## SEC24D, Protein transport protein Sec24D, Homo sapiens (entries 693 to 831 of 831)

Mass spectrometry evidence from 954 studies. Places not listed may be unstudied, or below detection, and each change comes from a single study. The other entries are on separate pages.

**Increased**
- CDS2 knockout vs control sgRNA, in human K562 leukemia cells: 1.7-fold (n=4)
- triciribine (24 h) vs DMSO (24 h), in human KASUMI-10 acute lymphoblastic leukemia cells: 1.3-fold (n=4)
- day 34 vs day 22 of differentiation, in kidney organoids differentiated from human induced pluripotent stem cells: 1.8-fold (n=3)
- LNCaP prostate cancer cells vs benign RWPE-1 cells, both in MEM, in human LNCaP prostate cancer cells vs human RWPE-1 benign prostate epithelial cells: 2.6-fold (n=3)
- 10 nM R1881 vs ethanol vehicle, in human LNCaP cells grown in charcoal-stripped serum medium: 2.7-fold (n=3)
- lung tumor vs normal tumor-adjacent tissue, in lung tissue of non-small cell lung cancer patients: 2-fold (n=25)
- TGF-β1 (10 days) vs untreated, in human MCF10A cells: 3.3-fold (n=2)
- FGF2 (24 h) vs control, in human MCF-7 breast cancer cells: 6.2-fold (n=3)
- FGF4 (24 h) vs control, in human MCF-7 breast cancer cells: 7-fold (n=3)
- STARD7 shRNA knockdown vs control shRNA, in human MCF7 breast cancer cells: 1.8-fold (n=3)
- palbociclib (7 days) vs DMSO, in serum-containing medium, in human MDA-MB-231 breast cancer cells: 1.7-fold (n=2)
- palbociclib (7 days) vs DMSO, serum-free medium for the last 24 h, in human MDA-MB-231 breast cancer cells: 1.6-fold (n=3)
- palbociclib (7 days) vs DMSO, in serum-free culture medium of human MDA-MB-231 breast cancer cells: 1.5-fold (n=3)
- MDA-MB-231 triple-negative breast cancer cells vs non-tumorigenic MCF-10A cells, in human MDA-MB-231 breast cancer cells vs human MCF-10A breast epithelial cells: 1.7-fold (n=9)
- doxycycline-induced EWSR1-FLI1 knockdown vs untreated, in human MHH-ES-1 Ewing sarcoma cells with doxycycline-inducible EWSR1-FLI1 shRNA: 2.1-fold (n=3)
- doxycycline-induced CDS2 knockout vs DMSO vehicle, in human OMM2.5 uveal melanoma cells expressing Cas9 with a doxycycline-inducible CDS2 sgRNA: 1.7-fold (n=3)
- day 59 duct-like organoids vs day 13 pancreatic progenitors, in pancreatic cells differentiated in vitro from human embryonic stem cell line HUES8: 2-fold (n=3)
- PC3 prostate cancer cells vs benign RWPE-1 cells, both in MEM, in human PC3 prostate cancer cells vs human RWPE-1 benign prostate epithelial cells: 3.2-fold (n=3)
- compound T (48 h) vs DMSO, in human PC3 cells: 1.7-fold (n=3)
- doxycycline-induced EWSR1-FLI1 knockdown vs untreated, in human RD-ES Ewing sarcoma cells with doxycycline-inducible EWSR1-FLI1 shRNA: 2.1-fold (n=3)
- vemurafenib-resistant vs vemurafenib-sensitive parental cells, in human RKO colon carcinoma cells: 1.6-fold (n=7)
- 10 µM TBBPA vs DMSO (4 days), in in vitro differentiated human SGBS adipocytes: 1.6-fold (n=4)
- 10 µM TBBPA vs DMSO (8 days), in in vitro differentiated human SGBS adipocytes: 2.8-fold (n=4)
- 10 µM TCBPA vs DMSO (8 days), in in vitro differentiated human SGBS adipocytes: 2-fold (n=4)
- retinoic acid then retinoic acid plus TPA in 10% FBS for 6 days vs undifferentiated, in human SH-SY5Y neuroblastoma cells: 1.7-fold (n=3)
- retinoic acid then retinoic acid plus TPA in 3% FBS for 6 days vs undifferentiated, in human SH-SY5Y neuroblastoma cells: 1.7-fold (n=3)
- 3D culture vs 2D culture, in human SK-HEP-1 hepatocellular carcinoma cells: 1.6-fold (n=4)
- 7 days after wounding vs 1 day after wounding, in full-thickness skin biopsies from leg wounds of healthy older adults: 1.4-fold (n=14)
- CDS2 knockout vs control sgRNA, in human SK-MEL-2 melanoma cells: 2.2-fold (n=4)
- hypoxia vs normoxia, both at pH 6.4, in human SW1222 colorectal cancer cells: 3.6-fold (n=3)
- acidic pH 6.4 vs pH 7.4, both in hypoxia, in human SW1222 colorectal cancer cells: 3.3-fold (n=3)
- Nutlin-3a (24 h) vs DMSO, in parental cells, in human U2OS osteosarcoma cells: 1.5-fold (n=10)
- 1 nM R1881 for 14 h vs DMSO, in human VCaP prostate cancer cells after 2 days in hormone-deprived medium: 2.2-fold (n=3)
- 1 nM R1881 for 28 h vs DMSO, in human VCaP prostate cancer cells after 2 days in hormone-deprived medium: 3.7-fold (n=3)
- TA shRNA knockdown vs no knockdown, both with doxycycline for 9 days, in human WaGa Merkel cell carcinoma cells: 1.9-fold (n=3)

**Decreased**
- PTGES3 CRISPRi knockdown vs control sgRNA, in human 22Rv1 prostate cancer cells expressing CRISPRi: 1.8-fold (n=3)
- ITM2B knockdown vs control, in migrasomes purified from human 786-O renal carcinoma cells: 1.6-fold (n=3)
- HIV-1 and SARS-CoV-2 co-infection vs mock, in primary human brain astrocytes cultured from healthy cortical tissue: 1.6-fold (n=3)
- DZNep vs vehicle, SARS-CoV-2 infected, in primary normal human bronchial epithelial cells (NHBE) grown in culture: 1.5-fold (n=6)
- cortical organoids (IDMA medium) vs undifferentiated iPSCs, in 10-week cortical organoids differentiated from human induced pluripotent stem cells vs human induced pluripotent stem cells (UCLiOO017-A-1 line): 9.9-fold (n=3)
- conversion into adipocyte-like cells vs non-converted fibroblasts, in normal human dermal fibroblasts cultured in vitro: 1.6-fold (n=6)
- 14 days of differentiation (PBS) vs undifferentiated, in human neural stem cells differentiated in culture for 14 days vs human neural stem cells in culture: 2.5-fold (n=3)
- 120 days of differentiation vs undifferentiated stem cells, in human neocortex-derived neuroepithelial stem cell cultures: 2.3-fold (n=2)
- rosiglitazone vs solvent control, in adipocytes differentiated in culture from stromal vascular fraction cells of human subcutaneous adipose tissue: 2.2-fold (n=7)
- embryoid body differentiation vs undifferentiated stem cells, in embryoid bodies differentiated from human H9 embryonic stem cells vs human H9 embryonic stem cells: 1.5-fold (n=3)
- polychromatophilic stage vs late basophilic stage, in FACS-sorted erythroid cells from in vitro differentiation of human CD34+ hematopoietic stem and progenitor cells: 2.5-fold (n=4)
- neoplastic parenchyma vs histologically healthy acinar parenchyma, in microdissected parenchymal regions of pancreas from pancreatic ductal adenocarcinoma patients: 3-fold (n=9)
- chronic heat stress 39 °C for 1 day vs 37 °C, wild type, in human HEK293T cells: 1.7-fold (n=3)
- HNF4A DNA-binding domain deletion vs wild type, at day 9, in hepatic progenitor cells (day 9 of differentiation) derived from human embryonic stem cells: 1.7-fold (n=4)
- HCMV infection (72 h) vs mock, in wild-type cells, in human HFF-1 foreskin fibroblasts: 1.9-fold (n=4)
- HCMV infection (72 h) vs mock, in ZAP knockout cells, in human HFF-1 foreskin fibroblasts: 1.6-fold (n=4)
- Ngn2-induced neurons (18 days) vs hiPSCs, in human hiPSC-derived Ngn2-induced neurons vs human hiPSCs: 10-fold (n=2)
- day 1 vs day 0 of neuronal differentiation, in H9 human embryonic stem cells differentiating into induced neurons by NGN2 induction: 1.3-fold (n=2)
- day 2 vs day 0 of neuronal differentiation, in H9 human embryonic stem cells differentiating into induced neurons by NGN2 induction: 1.4-fold (n=2)
- day 4 vs day 0 of neuronal differentiation, in H9 human embryonic stem cells differentiating into induced neurons by NGN2 induction: 1.7-fold (n=2)
- day 6 vs day 0 of neuronal differentiation, in H9 human embryonic stem cells differentiating into induced neurons by NGN2 induction: 1.7-fold (n=2)
- day 8 vs day 0 of neuronal differentiation, in H9 human embryonic stem cells differentiating into induced neurons by NGN2 induction: 1.3-fold (n=2)
- 9 days of differentiation vs undifferentiated iPSCs, in human iPSC-derived NGN2-induced glial-free excitatory neurons (igNeurons) differentiated from iPSCs: 8-fold (n=3)
- day 40 neurons vs undifferentiated iPSCs, in human iPSC-derived NGN2-induced glial-free excitatory neurons (igNeurons) differentiated from iPSCs: 6.7-fold (n=3)
- day 7 of neuronal induction vs undifferentiated iPSCs, in human iPSC-derived cells carrying doxycycline-inducible NGN2, cultured feeder-free: 2.8-fold (n=3)
- day 14 of neuronal induction vs undifferentiated iPSCs, in human iPSC-derived cells carrying doxycycline-inducible NGN2, cultured feeder-free: 4.2-fold (n=3)
- iPSC 201B7 vs parental dermal fibroblasts, in human induced pluripotent stem cells 201B7 vs human dermal fibroblasts HDF1388 in culture: 3.5-fold (n=3)
- day 3 of neuronal differentiation vs undifferentiated iPSCs, in human KOLF2.1J iPSCs differentiated into neurons in culture: 1.7-fold (n=5)
- day 7 of neuronal differentiation vs undifferentiated iPSCs, in human KOLF2.1J iPSCs differentiated into neurons in culture: 3.1-fold (n=5)
- day 10 of neuronal differentiation vs undifferentiated iPSCs, in human KOLF2.1J iPSCs differentiated into neurons in culture: 3.4-fold (n=5)
- day 14 of neuronal differentiation vs undifferentiated iPSCs, in human KOLF2.1J iPSCs differentiated into neurons in culture: 3.3-fold (n=5); this study has 2 more such comparisons
- day 5 vs day 0 of doxycycline-induced NGN3 differentiation, in human NGN3-inducible iPSC-derived neurons (NGN3m line) differentiated in culture: 1.6-fold (n=3)
- day 5 vs day 3 of doxycycline-induced NGN3 differentiation, in human NGN3-inducible iPSC-derived neurons (NGN3m line) differentiated in culture: 1.8-fold (n=3)
- day 4 of differentiation vs day 0 iPSCs, in human Ff-I01 iPSCs differentiated into hepatocyte-like cells in 2D culture: 1.9-fold (n=2)
- day 7 of differentiation vs day 0 iPSCs, in human Ff-I01 iPSCs differentiated into hepatocyte-like cells in 2D culture: 3.1-fold (n=3)
- day 9 of differentiation vs day 0 iPSCs, in human Ff-I01 iPSCs differentiated into hepatocyte-like cells in 2D culture: 2.2-fold (n=3)
- hepatocellular carcinoma tumor vs adjacent non-tumor tissue, in liver tissue from patients with hepatocellular carcinoma: 1.7-fold (n=124)
- hepatocellular carcinoma tumor vs matched adjacent non-tumor tissue, in liver tissue of hepatocellular carcinoma patients: 1.7-fold (n=8)
- lymphocyte-rich hepatocellular carcinoma vs adjacent normal tissue, in formalin-fixed paraffin-embedded liver tissue from patients with hepatocellular carcinoma: 1.6-fold (n=13)
- hepatocellular carcinoma tumor vs adjacent non-tumorous liver, in immune cell-depleted cell pellets (tumor, hepatocyte and stromal cells) from liver tissue of patients with hepatocellular carcinoma: 1.8-fold (n=29)
- tamoxifen-resistant (TAMR) vs parental, both serum-starved and unstimulated, in human MCF7 breast cancer cells: 2.8-fold (n=3)
- tamoxifen-resistant (TAMR) cells with 4-hydroxytamoxifen vs parental cells in normal medium, in human MCF7 breast cancer cells: 2.1-fold (n=3)
- actinomycin D (18 h) vs untreated, in human MDA-MB-231 breast cancer cells: 1.5-fold (n=5)
- radioresistant vs parental (radiosensitive), in human MDA-MB-231 triple-negative breast cancer cells: 1.6-fold (n=3)
- day 21 neural stem cells vs day 0 iPSCs, in 3D neural stem cell spheroids derived from human SBAD2 iPSCs by neural induction vs human SBAD2 induced pluripotent stem cells: quantified only in hiPSC D0 (n=5)
- acinar cell carcinoma vs normal, in formalin-fixed paraffin-embedded pancreas tissue from people: 1.8-fold (n=9)
- pancreatoblastoma vs normal, in formalin-fixed paraffin-embedded pancreas tissue from people: 3.8-fold (n=9)
- pancreatic ductal adenocarcinoma vs normal, in formalin-fixed paraffin-embedded pancreas tissue from people: 2.4-fold (n=9)
- 500 nM brequinar (7 days) vs DMSO, in human PaTu-8902 pancreatic cancer cells: 1.5-fold (n=3)
- 5 uM brequinar (7 days) vs DMSO, in human PaTu-8902 pancreatic cancer cells: 1.4-fold (n=3)
- JNJ-64619178 plus indisulam (96 h) vs DMSO, in human PSN1 pancreatic cancer cells: 1.6-fold (n=8)
- day 3 vs day 0 of neuronal induction, 3D culture, in human ReNcell neural stem cells differentiated into neurons: 1.4-fold (n=2)
- day 8 vs day 0 of neuronal induction, 3D culture, in human ReNcell neural stem cells differentiated into neurons: 1.4-fold (n=2)
- day 18 vs day 0 of neuronal induction, 3D culture, in human ReNcell neural stem cells differentiated into neurons: 1.5-fold (n=2)
- enlarged cells vs contact-inhibited cells, both in palbociclib for 6 days, in human RPE1 cells arrested in G1 with palbociclib: 1.3-fold (n=3)
- differentiated vs undifferentiated, wild type, in human SH-SY5Y neuroblastoma cells: 1.9-fold (n=3)
- differentiation for 10 days vs undifferentiated, wild type, in human SH-SY5Y neuroblastoma cells: 1.7-fold (n=3)
- 4 days vs 0 min of differentiation, in human pluripotent stem cells differentiating into cerebral organoids: 1.5-fold (n=4)
- 8 days vs 0 min of differentiation, in human pluripotent stem cells differentiating into cerebral organoids: 1.4-fold (n=4)
- MZ1-resistant vs parental, in human SUM159 breast cancer cells: 2.2-fold (n=4)
- TNF plus cycloheximide (24 h) vs before treatment, in culture supernatant of human THP-1 cells: 2.6-fold (n=4)
- PMA-differentiated M0 macrophages vs undifferentiated THP-1 monocytes, in PMA-differentiated human THP-1 macrophages vs human THP-1 cells: 2-fold (n=3)
- H2O2 (20 min) vs untreated, in chromatin fraction of human U2OS cells: 1.6-fold (n=4)
- TBXT-inhibiting DARPin D4 vs control DARPin E3_5, both with non-targeting sgRNA, in human UM-Chor1 chordoma cells expressing Cas9: 1.7-fold (n=3)
- TBXT-inhibiting DARPin D4 vs control DARPin E3_5, both with IGFBP3 knockout, in human UM-Chor1 chordoma cells expressing Cas9: 1.6-fold (n=3)

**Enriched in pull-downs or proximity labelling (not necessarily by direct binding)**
- FLAG-AK2 pull-down vs empty vector pull-down, both SDA crosslinked in cells, in anti-FLAG pull-downs from human 293 cells transfected with FLAG-AK2 vs anti-FLAG pull-downs from human 293 cells transfected with empty vector: 2.3-fold (n=3)
- GST-Spike tail (1237-1273) pull-down vs GST alone, in glutathione-Sepharose pull-downs from human 293T cell lysate: quantified only in Full tail (n=3)
- APEX-KCNK3 pull-down vs YFP or empty-vector control, in streptavidin pull-downs of biotinylated proteins from human cells expressing APEX constructs: quantified only in APEX-KCNK3 (n=3)
- Kir2.1 Δ314-315 mutant BioID vs transmembrane control BioID, in BirA*-FLAG bait BioID streptavidin pull-downs from human Flp-In T-REx 293 cells: quantified only in Kir2.1 mutant (n=3)
- GlcNAz labeling vs no GlcNAz, in GlcNAz click-chemistry pull-downs from human HEK293T cells: 6.7-fold (n=3)
- APEX2-SEC23B vs APEX2 alone, in parental cells, in human 293T cells expressing APEX2 alone or APEX2-tagged ER exit site components: quantified only in PAR SEC23B (n=4)
- APEX2-SEC31A vs APEX2 alone, in parental cells, in human 293T cells expressing APEX2 alone or APEX2-tagged ER exit site components: quantified only in PAR SEC31A (n=4)
- APEX2-SEC23A vs APEX2 alone, in TECPR2 mutant cells, in human 293T cells expressing APEX2 alone or APEX2-tagged ER exit site components: quantified only in MUT SEC23A (n=4)
- APEX2-SEC23B vs APEX2 alone, in TECPR2 mutant cells, in human 293T cells expressing APEX2 alone or APEX2-tagged ER exit site components: quantified only in MUT SEC23B (n=4)
- APEX2-SEC31A vs APEX2 alone, in TECPR2 mutant cells, in human 293T cells expressing APEX2 alone or APEX2-tagged ER exit site components: quantified only in MUT SEC31A (n=4)

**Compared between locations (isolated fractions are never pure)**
- embryonal carcinoma cells vs foreskin fibroblasts, in Homo sapiens: 3.3-fold lower (n=3)
- CAF secretome vs colorectal cancer cell secretome, in Homo sapiens culture medium: 1.8-fold higher (n=9)
- cancer-associated fibroblasts vs cancer cell lines, in Homo sapiens: 5.9-fold higher (n=3)
- nucleus vs cytosol, resting cells, in Homo sapiens CD4+ T cells: 3.1-fold lower (n=3)
- membrane/organelle fraction vs cytosol, resting cells, in Homo sapiens CD4+ T cells: 3.1-fold lower (n=3)
- cultured fibroblasts vs cultured keratinocytes, in Homo sapiens: 9.4-fold higher (n=5)
- embryonic stem cells vs foreskin fibroblasts, in Homo sapiens: 4.7-fold lower (n=3)
- fibroblasts vs embryonic stem cells, in Homo sapiens: 2.8-fold higher (n=3)
- fibroblasts vs iPSCs, in Homo sapiens: 2.8-fold higher (n=3)
- foreskin fibroblasts vs H9 embryonic stem cells, in Homo sapiens: 2.2-fold higher (n=3)
- foreskin fibroblasts vs HS980 embryonic stem cells, in Homo sapiens: 1.9-fold higher (n=3)
- nuclear vs cytoplasmic fraction, mock-infected, in Homo sapiens foreskin fibroblasts: 2.8-fold lower (n=3)
- immortalized HCMEC/D3 cells vs primary HBMVEC, in Homo sapiens: 1.9-fold lower (n=3)
- HCT116 vs HCT15 cells, both with BSA vehicle, in Homo sapiens: 1.8-fold lower (n=6)
- HepG2 cells vs PH5CH hepatocytes, in Homo sapiens: 1.8-fold higher (n=3)
- HLE cells vs PH5CH hepatocytes, in Homo sapiens: 2.1-fold lower (n=3)
- HT-29 cells vs iPSCs, in Homo sapiens: 1.6-fold lower (n=3)
- HUVECs vs iPSCs, in Homo sapiens: 4.1-fold higher (n=3)
- hiPS cells vs HEK293 cells, both carrying inducible KRAB-dCas9, in Homo sapiens: 4.3-fold higher (n=3)
- KURAMOCHI vs OVSAHO cells, in Homo sapiens: 2.3-fold higher (n=6)
- KURAMOCHI vs NIHOVCAR3 cells, in Homo sapiens: 7.1-fold higher (n=6)
- KURAMOCHI vs CAOV3 cells, in Homo sapiens: 6.2-fold higher (n=6)
- low-density vs normal-density neutrophils, both from G-CSF-treated donors, in Homo sapiens: 2.2-fold higher (n=6)
- MoVes vs small EVs, in extracellular vesicles from human MDA-MB-231 breast cancer cells: 2.3-fold lower (n=3)
- nucleus vs whole cell input, in human neural stem cells: 2.6-fold lower (n=4)
- nucleus vs cytosol, in human neural stem cells: 3.1-fold lower (n=4)
- RKO cells vs iPSCs, in Homo sapiens: 1.4-fold lower (n=3)

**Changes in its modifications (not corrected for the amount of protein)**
- K991 acetylation (O94855): MS-275 (3 µM, 24 h) vs untreated, in human HAP1 cells: 1.3-fold higher (n=3)
- S266 phosphorylation (O94855): 10% serum (10 min) vs untreated, in human DLD-1 cells: 1.5-fold lower (n=4)